**Equus caballus APOE – Apolipoprotein E**

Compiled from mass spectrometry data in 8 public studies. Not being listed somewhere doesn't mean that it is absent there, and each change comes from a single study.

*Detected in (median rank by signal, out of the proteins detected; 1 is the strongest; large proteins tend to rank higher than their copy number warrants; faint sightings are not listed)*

- synovial fluid	no. 63 of 670 (1 study)
- blood plasma	no. 60 of 130 (1 study)
- deep digital flexor tendon	no. 500 of 3900 (1 study)
- articular cartilage	no. 590 of 3000 (1 study)
- superficial digital flexor tendon	no. 820 of 4600 (1 study)
- common digital extensor tendon	no. 1100 of 3800 (1 study)
- right atrium	no. 1500 of 3000 (1 study)
- left atrium	no. 1600 of 2800 (2 studies, 1500 to 1600)

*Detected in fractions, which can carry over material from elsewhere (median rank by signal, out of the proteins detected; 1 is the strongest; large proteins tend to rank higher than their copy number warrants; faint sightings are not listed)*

- blood plasma, depleted of abundant proteins	no. 59 of 930 (1 study)
- synovial fluid, depleted of abundant proteins	no. 59 of 280 (1 study)

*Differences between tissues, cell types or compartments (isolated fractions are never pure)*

- Equus caballus; deep digital flexor tendon vs common digital extensor tendon: 1.8-fold higher (n=19)